Meropenem-reactive enzymes in carbon-starved Mycobacterium abscessus clinical strain M9510 lysates

The subspecies massiliense clinical isolate M9510 was held for 72 hours under carbon starvation, a model of the non-growing, drug-tolerant state of persistent mycobacteria. Lysates were labeled with a biotinylated meropenem probe, streptavidin-enriched and compared with matched lysates processed without probe. This shows which beta-lactam-binding cell-wall enzymes remain catalytically active when the bacteria are not dividing.

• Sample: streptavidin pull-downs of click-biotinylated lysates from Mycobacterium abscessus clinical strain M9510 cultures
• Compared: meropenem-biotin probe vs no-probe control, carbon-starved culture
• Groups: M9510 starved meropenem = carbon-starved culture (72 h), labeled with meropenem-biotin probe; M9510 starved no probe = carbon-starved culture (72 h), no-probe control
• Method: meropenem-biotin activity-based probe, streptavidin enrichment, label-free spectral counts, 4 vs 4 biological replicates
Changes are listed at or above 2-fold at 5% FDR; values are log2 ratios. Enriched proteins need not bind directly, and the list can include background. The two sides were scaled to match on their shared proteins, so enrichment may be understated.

Of 2312 proteins compared, 15 were enriched.

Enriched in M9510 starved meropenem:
gene or accession	protein	log2 fold change	q
MABS95_03192	L,D-transpeptidase 1	+5.2	4e-05
MABS95_02813	putative protein	+2.9	0.007

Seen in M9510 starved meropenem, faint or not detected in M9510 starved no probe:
gene or accession	description	replicates detected
MABS95_04883	Penicillin-binding protein 1A	4/4
MABS95_04591	hypothetical protein	4/4
MABS95_00035	Penicillin-binding protein A	4/4
MABS95_00381	Biosynthetic peptidoglycan transglycosylase	4/4
MABS95_01613	L,D-transpeptidase 2	4/4
MABS95_03264	D-alanyl-D-alanine carboxypeptidase DacB	4/4
MABS95_02855	hypothetical protein	4/4
MABS95_00588	Carboxypeptidase	4/4
MABS95_04856	Putative D-alanyl-D-alanine carboxypeptidase	4/4
MABS95_01987	Penicillin-binding protein PbpB	4/4
MABS95_03773	hypothetical protein	4/4
MABS95_00303	D-aminopeptidase	4/4
MABS95_04831	putative L,D-transpeptidase 3	4/4

Most captured proteins are cell-wall transpeptidases and carboxypeptidases: L,D-transpeptidases 1, 2 and 3, penicillin-binding proteins 1A, A and PbpB, DacB and related D-alanyl-D-alanine carboxypeptidases. A D-aminopeptidase, a member of the serine enzyme family related to penicillin-binding proteins, is also enriched. The list reflects probe labeling after enrichment, not how much of each protein the cells contain. The six probe-labeled runs come from four cultures, so some are repeat measurements of the same culture.